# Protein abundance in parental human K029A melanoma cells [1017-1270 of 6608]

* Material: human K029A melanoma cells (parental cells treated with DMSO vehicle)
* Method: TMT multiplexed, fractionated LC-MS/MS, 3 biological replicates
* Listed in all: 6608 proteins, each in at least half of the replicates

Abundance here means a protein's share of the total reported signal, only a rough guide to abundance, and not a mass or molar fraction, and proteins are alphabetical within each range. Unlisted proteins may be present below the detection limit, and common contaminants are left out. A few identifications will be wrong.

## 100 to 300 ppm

| gene name | accession | protein name |
| --- | --- | --- |
| AARS2 | Q5JTZ9 | Alanine--tRNA ligase, mitochondrial |
| ABCE1 | P61221 | ATP-binding cassette sub-family E member 1 |
| ABCF2 | Q9UG63 | ATP-binding cassette sub-family F member 2 |
| ACADS | P16219 | Short-chain specific acyl-CoA dehydrogenase, mitochondrial |
| ACADVL | P49748 | Very long-chain specific acyl-CoA dehydrogenase, mitochondrial |
| ACBD3 | Q9H3P7 | Golgi resident protein GCP60 |
| ACOT7 | O00154 | Cytosolic acyl coenzyme A thioester hydrolase |
| ACTR2 | P61160 | Actin-related protein 2 |
| ADAM10 | O14672 | Disintegrin and metalloproteinase domain-containing protein 10 |
| ADD3 | Q9UEY8 | Gamma-adducin |
| AFDN | P55196 | Afadin |
| AHCYL2 | Q96HN2 | Adenosylhomocysteinase 3 |
| AHSA1 | O95433 | Activator of 90 kDa heat shock protein ATPase homolog 1 |
| AIMP1 | Q12904 | Aminoacyl tRNA synthase complex-interacting multifunctional protein 1 |
| AKAP13 | Q12802 | A-kinase anchor protein 13 |
| AKAP8 | O43823 | A-kinase anchor protein 8 |
| AKAP9 | Q99996 | A-kinase anchor protein 9 |
| ALDH1B1 | P30837 | Aldehyde dehydrogenase X, mitochondrial |
| ANAPC7 | Q9UJX3 | Anaphase-promoting complex subunit 7 |
| ANKHD1 | Q8IWZ3 | Ankyrin repeat and KH domain-containing protein 1 |
| ANKS1A | A0A3B3ISP1 | Ankyrin repeat and SAM domain-containing protein 1A |
| ANXA4 | P09525 | Annexin A4 |
| APIP | Q96GX9 | Methylthioribulose-1-phosphate dehydratase |
| ARHGEF2 | V9GYM8 | Rho guanine nucleotide exchange factor 2 |
| ARID1A | O14497 | AT-rich interactive domain-containing protein 1A |
| ARIH1 | Q9Y4X5 | E3 ubiquitin-protein ligase ARIH1 |
| ATAD3A | Q9NVI7 | ATPase family AAA domain-containing protein 3A |
| ATP5PD | O75947 | ATP synthase peripheral stalk subunit d, mitochondrial |
| ATP6V0D1 | F5GYQ1 | V-type proton ATPase subunit |
| ATXN2 | Q99700 | Ataxin-2 |
| BAG2 | O95816 | BAG family molecular chaperone regulator 2 |
| BAG3 | O95817 | BAG family molecular chaperone regulator 3 |
| BAIAP2L1 | Q9UHR4 | BAR/IMD domain-containing adapter protein 2-like 1 |
| BAZ2A | Q9UIF9 | Bromodomain adjacent to zinc finger domain protein 2A |
| BCLAF1 | Q9NYF8 | Bcl-2-associated transcription factor 1 |
| BIRC6 | Q9NR09 | Dual E2 ubiquitin-conjugating enzyme/E3 ubiquitin-protein ligase BIRC6 |
| BOP1 | Q14137 | Ribosome biogenesis protein BOP1 |
| BPNT1 | O95861 | 3'(2'),5'-bisphosphate nucleotidase 1 |
| BRD2 | P25440 | Bromodomain-containing protein 2 |
| BUB1B | O60566 | Mitotic checkpoint serine/threonine-protein kinase BUB1 beta |
| BUB3 | O43684 | Mitotic checkpoint protein BUB3 |
| BYSL | Q13895 | Bystin |
| CALCOCO2 | Q13137 | Calcium-binding and coiled-coil domain-containing protein 2 |
| CAMK4 | Q16566 | Calcium/calmodulin-dependent protein kinase type IV |
| CAP2 | P40123 | Adenylyl cyclase-associated protein 2 |
| CARMIL1 | Q5VZK9 | F-actin-uncapping protein LRRC16A |
| CBLB | H0Y3L9 | E3 ubiquitin-protein ligase CBL-B |
| CDC37 | Q16543 | Hsp90 co-chaperone Cdc37 |
| CDK1 | A0A024QZP7 | Cell division cycle 2, G1 to S and G2 to M, isoform CRA_a |
| CHD7 | Q9P2D1 | Chromodomain-helicase-DNA-binding protein 7 |
| CHD8 | Q9HCK8 | Chromodomain-helicase-DNA-binding protein 8 |
| CHMP4B | Q9H444 | Charged multivesicular body protein 4b |
| CKAP2 | Q8WWK9 | Cytoskeleton-associated protein 2 |
| CLINT1 | Q14677 | Clathrin interactor 1 |
| CMSS1 | Q9BQ75 | Protein CMSS1 |
| CNPY3 | Q9BT09 | Protein canopy homolog 3 |
| CORO1B | Q9BR76 | Coronin-1B |
| CORO7 | P57737 | Coronin-7 |
| CRYBG3 | Q68DQ2 | Very large A-kinase anchor protein |
| CTPS1 | P17812 | CTP synthase 1 |
| CUX1 | P39880 | Homeobox protein cut-like 1 |
| DCLK1 | O15075 | Serine/threonine-protein kinase DCLK1 |
| DCUN1D1 | Q96GG9 | DCN1-like protein 1 |
| DDX41 | J3KNN5 | Probable ATP-dependent RNA helicase DDX41 |
| DDX47 | Q9H0S4 | Probable ATP-dependent RNA helicase DDX47 |
| DECR1 | Q16698 | 2,4-dienoyl-CoA reductase [(3E)-enoyl-CoA-producing], mitochondrial |
| DENND10P1 | Q6NSW5 | Putative DENN domain-containing protein 10 B |
| DHX36 | Q9H2U1 | ATP-dependent DNA/RNA helicase DHX36 |
| DLD | P09622 | Dihydrolipoyl dehydrogenase, mitochondrial |
| DLGAP5 | Q15398 | Disks large-associated protein 5 |
| DNMT3A | Q9Y6K1 | DNA (cytosine-5)-methyltransferase 3A |
| DOCK1 | A0A096LNH6 | Dedicator of cytokinesis protein 1 |
| DRG1 | Q9Y295 | Developmentally-regulated GTP-binding protein 1 |
| DTYMK | P23919 | Thymidylate kinase |
| E7EVH7 | E7EVH7 | Kinesin light chain |
| EDC3 | Q96F86 | Enhancer of mRNA-decapping protein 3 |
| EHHADH | Q08426 | Peroxisomal bifunctional enzyme |
| EIF2B3 | Q9NR50 | Translation initiation factor eIF2B subunit gamma |
| EIF3H | B3KS98 | Eukaryotic translation initiation factor 3 subunit H |
| EIF3J | O75822 | Eukaryotic translation initiation factor 3 subunit J |
| EMC1 | Q8N766 | ER membrane protein complex subunit 1 |
| ETFA | P13804 | Electron transfer flavoprotein subunit alpha, mitochondrial |
| EXOSC10 | Q01780 | Exosome complex component 10 |
| FN1 | P02751 | Fibronectin |
| FNBP1L | S4R347 | Formin-binding protein 1-like |
| FNDC3A | Q9Y2H6 | Fibronectin type-III domain-containing protein 3A |
| FUBP3 | Q96I24 | Far upstream element-binding protein 3 |
| GALNT1 | Q10472 | Polypeptide N-acetylgalactosaminyltransferase 1 |
| GAPVD1 | Q14C86 | GTPase-activating protein and VPS9 domain-containing protein 1 |
| GEMIN5 | Q8TEQ6 | Gem-associated protein 5 |
| GIPC1 | O14908 | PDZ domain-containing protein GIPC1 |
| GM2A | P17900 | Ganglioside GM2 activator |
| GNL2 | Q13823 | Nucleolar GTP-binding protein 2 |
| GNL3L | Q9NVN8 | Guanine nucleotide-binding protein-like 3-like protein |
| GNPAT | O15228 | Dihydroxyacetone phosphate acyltransferase |
| GNPDA1 | D6RFF8 | Glucosamine-6-phosphate isomerase |
| GOLM1 | Q8NBJ4 | Golgi membrane protein 1 |
| GOPC | Q9HD26 | Golgi-associated PDZ and coiled-coil motif-containing protein |
| GPX4 | K7EJ20 | Glutathione peroxidase |
| GRB10 | A0A2R8YCL1 | Growth factor receptor-bound protein 10 |
| GRHPR | U3KQ56 | Glyoxylate reductase/hydroxypyruvate reductase |
| GRPEL1 | Q9HAV7 | GrpE protein homolog 1, mitochondrial |
| GRSF1 | Q12849 | G-rich sequence factor 1 |
| GSTK1 | Q9Y2Q3 | Glutathione S-transferase kappa 1 |
| H0YHG0 | H0YHG0 | DnaJ homolog subfamily C member 14 |
| H1-4 | P10412 | Histone H1.4 |
| H1-5 | P16401 | Histone H1.5 |
| HDGF | P51858 | Hepatoma-derived growth factor |
| HELLS | A0A0B4J1V9 | Helicase, lymphoid-specific, isoform CRA_b |
| HERC1 | Q15751 | Probable E3 ubiquitin-protein ligase HERC1 |
| HEXB | P07686 | Beta-hexosaminidase subunit beta |
| HGS | O14964 | Hepatocyte growth factor-regulated tyrosine kinase substrate |
| HSDL2 | Q6YN16 | Hydroxysteroid dehydrogenase-like protein 2 |
| HSPE1 | P61604 | 10 kDa heat shock protein, mitochondrial |
| HTT | P42858 | Huntingtin |
| HYOU1 | Q9Y4L1 | Hypoxia up-regulated protein 1 |
| IGSF3 | O75054 | Immunoglobulin superfamily member 3 |
| KIF14 | Q15058 | Kinesin-like protein KIF14 |
| KIF15 | Q9NS87 | Kinesin-like protein KIF15 |
| KIF1B | O60333 | Kinesin-like protein KIF1B |
| KIF2A | O00139 | Kinesin-like protein KIF2A |
| LACTB2 | Q53H82 | Endoribonuclease LACTB2 |
| LCLAT1 | Q6UWP7 | Lysocardiolipin acyltransferase 1 |
| LMNA | P02545 | Prelamin-A/C |
| LMNB2 | Q03252 | Lamin-B2 |
| LRBA | P50851 | Lipopolysaccharide-responsive and beige-like anchor protein |
| LRRC40 | Q9H9A6 | Leucine-rich repeat-containing protein 40 |
| LRRC59 | Q96AG4 | Leucine-rich repeat-containing protein 59 |
| LRWD1 | Q9UFC0 | Leucine-rich repeat and WD repeat-containing protein 1 |
| LSM12 | Q3MHD2 | Protein LSM12 |
| LTN1 | O94822 | E3 ubiquitin-protein ligase listerin |
| LZTS1 | Q9Y250 | Leucine zipper putative tumor suppressor 1 |
| MAGT1 | A0A087WU53 | Magnesium transporter protein 1 |
| ME2 | P23368 | NAD-dependent malic enzyme, mitochondrial |
| MLPH | Q9BV36 | Melanophilin |
| MRPL39 | Q9NYK5 | Large ribosomal subunit protein mL39 |
| MRPL4 | X6RAY8 | 39S ribosomal protein L4, mitochondrial |
| MTCL2 | O94964 | Microtubule cross-linking factor 2 |
| NANS | Q9NR45 | N-acetylneuraminate-9-phosphate synthase |
| NAP1L1 | P55209 | Nucleosome assembly protein 1-like 1 |
| NELFA | A0A0C4DFX9 | Negative elongation factor A |
| NFKB1 | P19838 | Nuclear factor NF-kappa-B p105 subunit |
| NIFK | Q9BYG3 | MKI67 FHA domain-interacting nucleolar phosphoprotein |
| NIPSNAP2 | O75323 | Protein NipSnap homolog 2 |
| NSF | P46459 | Vesicle-fusing ATPase |
| NSFL1C | Q9UNZ2 | NSFL1 cofactor p47 |
| NUP155 | O75694 | Nuclear pore complex protein Nup155 |
| NUP214 | P35658 | Nuclear pore complex protein Nup214 |
| OAS3 | Q9Y6K5 | 2'-5'-oligoadenylate synthase 3 |
| OSBPL8 | Q9BZF1 | Oxysterol-binding protein-related protein 8 |
| OTUB1 | J3KR44 | Ubiquitin thioesterase |
| PAF1 | Q8N7H5 | RNA polymerase II-associated factor 1 homolog |
| PCNP | Q8WW12 | PEST proteolytic signal-containing nuclear protein |
| PDHA1 | P08559 | Pyruvate dehydrogenase E1 component subunit alpha, somatic form, mitochondrial |
| PDHX | O00330 | Pyruvate dehydrogenase protein X component, mitochondrial |
| PFKL | P17858 | ATP-dependent 6-phosphofructokinase, liver type |
| PHF3 | Q92576 | PHD finger protein 3 |
| PHGDH | O43175 | D-3-phosphoglycerate dehydrogenase |
| PI4KA | P42356 | Phosphatidylinositol 4-kinase alpha |
| PIKFYVE | Q9Y2I7 | 1-phosphatidylinositol 3-phosphate 5-kinase |
| PLBD2 | Q8NHP8 | Putative phospholipase B-like 2 |
| PLCB3 | Q01970 | 1-phosphatidylinositol 4,5-bisphosphate phosphodiesterase beta-3 |
| PML | P29590 | Protein PML |
| PMPCB | G3V0E4 | Mitochondrial-processing peptidase subunit beta |
| PPP1R12A | O14974 | Protein phosphatase 1 regulatory subunit 12A |
| PPP1R7 | Q15435 | Protein phosphatase 1 regulatory subunit 7 |
| PPP2R5D | Q14738 | Serine/threonine-protein phosphatase 2A 56 kDa regulatory subunit delta isoform |
| PQBP1 | O60828 | Polyglutamine-binding protein 1 |
| PRKCSH | K7ELL7 | Glucosidase 2 subunit beta |
| PRUNE2 | Q8WUY3 | Protein prune homolog 2 |
| PSMC4 | P43686 | 26S proteasome regulatory subunit 6B |
| PSMD11 | O00231 | 26S proteasome non-ATPase regulatory subunit 11 |
| PSMD13 | Q9UNM6 | 26S proteasome non-ATPase regulatory subunit 13 |
| PTPN12 | Q05209 | Tyrosine-protein phosphatase non-receptor type 12 |
| PWP2 | Q15269 | Periodic tryptophan protein 2 homolog |
| RABGAP1 | Q9Y3P9 | Rab GTPase-activating protein 1 |
| RABL6 | Q3YEC7 | Rab-like protein 6 |
| RAI14 | Q9P0K7 | Ankycorbin |
| RANBP3 | Q9H6Z4 | Ran-binding protein 3 |
| RBBP6 | Q7Z6E9 | E3 ubiquitin-protein ligase RBBP6 |
| RBM15 | Q96T37 | RNA-binding protein 15 |
| RBM26 | A0A087X0H9 | RNA-binding protein 26 |
| RBM39 | Q14498 | RNA-binding protein 39 |
| RBM4 | Q9BWF3 | RNA-binding protein 4 |
| RETREG2 | Q8NC44 | Reticulophagy regulator 2 |
| RFC1 | P35251 | Replication factor C subunit 1 |
| RMDN2 | Q96LZ7 | Regulator of microtubule dynamics protein 2 |
| ROCK1 | Q13464 | Rho-associated protein kinase 1 |
| RPAP3 | Q9H6T3 | RNA polymerase II-associated protein 3 |
| RPL13 | P26373 | Large ribosomal subunit protein eL13 |
| RPL13A | M0QYS1 | 60S ribosomal protein L13a |
| RPL32 | F8W727 | 60S ribosomal protein L32 |
| RPL35A | P18077 | Large ribosomal subunit protein eL33 |
| RPL37A | P61513 | Large ribosomal subunit protein eL43 |
| RPL4 | P36578 | Large ribosomal subunit protein uL4 |
| RPS24 | P62847 | Small ribosomal subunit protein eS24 |
| RPS8 | P62241 | Small ribosomal subunit protein eS8 |
| SDF2L1 | Q9HCN8 | Stromal cell-derived factor 2-like protein 1 |
| SEC23IP | Q9Y6Y8 | SEC23-interacting protein |
| SET | Q01105 | Protein SET |
| SF1 | Q15637 | Splicing factor 1 |
| SLC16A6 | O15403 | Monocarboxylate transporter 7 |
| SLC25A20 | O43772 | Mitochondrial carnitine/acylcarnitine carrier protein |
| SLC25A4 | P12235 | ADP/ATP translocase 1 |
| SLC25A5 | P05141 | ADP/ATP translocase 2 |
| SMARCD1 | Q96GM5 | SWI/SNF-related matrix-associated actin-dependent regulator of chromatin subfamily D member 1 |
| SMARCD2 | Q92925 | SWI/SNF-related matrix-associated actin-dependent regulator of chromatin subfamily D member 2 |
| SNAP23 | O00161 | Synaptosomal-associated protein 23 |
| SNRNP40 | Q96DI7 | U5 small nuclear ribonucleoprotein 40 kDa protein |
| SNRPB | P14678 | Small nuclear ribonucleoprotein-associated proteins B and B' |
| SNX1 | Q13596 | Sorting nexin-1 |
| SON | P18583 | Protein SON |
| SORD | Q00796 | Sorbitol dehydrogenase |
| SRP72 | O76094 | Signal recognition particle subunit SRP72 |
| SSRP1 | Q08945 | FACT complex subunit SSRP1 |
| STAU1 | O95793 | Double-stranded RNA-binding protein Staufen homolog 1 |
| SUCLA2 | A0A2R8Y6Y7 | Succinate--CoA ligase |
| SUPT6H | Q7KZ85 | Transcription elongation factor SPT6 |
| TFAM | Q00059 | Transcription factor A, mitochondrial |
| TGOLN2 | O43493 | Trans-Golgi network integral membrane protein 2 |
| THOC1 | Q96FV9 | THO complex subunit 1 |
| TIMM44 | O43615 | Mitochondrial import inner membrane translocase subunit TIM44 |
| TM9SF2 | Q99805 | Transmembrane 9 superfamily member 2 |
| TMX2 | Q9Y320 | Thioredoxin-related transmembrane protein 2 |
| TMX3 | Q96JJ7 | Protein disulfide-isomerase TMX3 |
| TNPO3 | C9J7E5 | Transportin-3 |
| TSNAX | Q99598 | Translin-associated protein X |
| TTF2 | Q9UNY4 | Transcription termination factor 2 |
| TXLNA | P40222 | Alpha-taxilin |
| TXNDC5 | Q8NBS9 | Thioredoxin domain-containing protein 5 |
| UBE2I | B0QYN7 | SUMO-conjugating enzyme UBC9 |
| UBE2N | P61088 | Ubiquitin-conjugating enzyme E2 N |
| UBL3 | O95164 | Ubiquitin-like protein 3 |
| UBR1 | Q8IWV7 | E3 ubiquitin-protein ligase UBR1 |
| UFD1 | Q92890 | Ubiquitin recognition factor in ER-associated degradation protein 1 |
| UNK | Q9C0B0 | RING finger protein unkempt homolog |
| UQCRC1 | P31930 | Cytochrome b-c1 complex subunit 1, mitochondrial |
| UTP6 | Q9NYH9 | U3 small nucleolar RNA-associated protein 6 homolog |
| VIRMA | Q69YN4 | Protein virilizer homolog |
| VPS18 | Q9P253 | Vacuolar protein sorting-associated protein 18 homolog |
| VPS26A | O75436 | Vacuolar protein sorting-associated protein 26A |
| VPS51 | Q9UID3 | Vacuolar protein sorting-associated protein 51 homolog |
| WDR75 | Q8IWA0 | WD repeat-containing protein 75 |
| WRNIP1 | Q96S55 | ATPase WRNIP1 |
| XRCC1 | F5H8D7 | DNA repair protein XRCC1 |
| YBX1 | P67809 | Y-box-binding protein 1 |
| YTHDF2 | Q9Y5A9 | YTH domain-containing family protein 2 |
| YTHDF3 | A0A087WY31 | YTH domain-containing family protein 3 |
| YWHAQ | P27348 | 14-3-3 protein theta |
| ZC3H13 | Q5T200 | Zinc finger CCCH domain-containing protein 13 |
| ZC3H14 | Q6PJT7 | Zinc finger CCCH domain-containing protein 14 |
| ZC3H15 | Q8WU90 | Zinc finger CCCH domain-containing protein 15 |
| ZC3H7A | Q8IWR0 | Zinc finger CCCH domain-containing protein 7A |
| ZMYM4 | Q5VZL5 | Zinc finger MYM-type protein 4 |